Title: fhs – Formate--tetrahydrofolate ligase in Akkermansia muciniphila

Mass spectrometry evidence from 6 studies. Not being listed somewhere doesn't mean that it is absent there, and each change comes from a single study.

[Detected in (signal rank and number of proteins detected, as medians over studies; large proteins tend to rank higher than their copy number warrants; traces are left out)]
• cultured cells  rank 190 of 1400 (4 studies, 87 to 240)
• feces (Mus musculus with Bacteroides caecimuris with Akkermansia muciniphila)  rank 2400 of 3900 (1 study)

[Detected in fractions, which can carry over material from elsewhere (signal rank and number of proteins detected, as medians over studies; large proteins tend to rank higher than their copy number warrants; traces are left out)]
• cultured cells, EV-free supernatant  rank 210 of 1000 (1 study)

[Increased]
• added Akkermansia muciniphila vs Bacteroides caecimuris alone, in control mice — feces of gnotobiotic mice colonized with Bacteroides caecimuris — quantified only in wild type, +Akkermansia (n=6)
• added Akkermansia muciniphila vs Bacteroides caecimuris alone, in Hsp60-deleted mice — feces of gnotobiotic mice colonized with Bacteroides caecimuris — quantified only in Hsp60 deletion, +Akkermansia (n=6)

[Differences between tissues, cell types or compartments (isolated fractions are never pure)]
• extracellular vesicles vs EV-free supernatant — secreted fractions of Akkermansia muciniphila culture medium — 18× lower (n=3)